# Somatomedin B and thrombospondin, type 1 domain containing (Sbspon) in Rattus norvegicus [D3ZS55]

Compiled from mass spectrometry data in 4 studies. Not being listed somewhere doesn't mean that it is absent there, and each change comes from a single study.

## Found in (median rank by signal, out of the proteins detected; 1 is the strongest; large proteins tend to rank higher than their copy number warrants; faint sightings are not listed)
* glomerulus — no. 610 of 6200 (1 study)
* trigeminal ganglion — no. 1600 of 4800 (1 study)
* kidney tubules — no. 1800 of 5900 (1 study)
* kidney — no. 4000 of 6500 (2 studies, 3500 to 4400)

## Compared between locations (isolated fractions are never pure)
* tubules vs glomeruli, after ex vivo perifusion — Rattus norvegicus — 5.8× lower (n=3)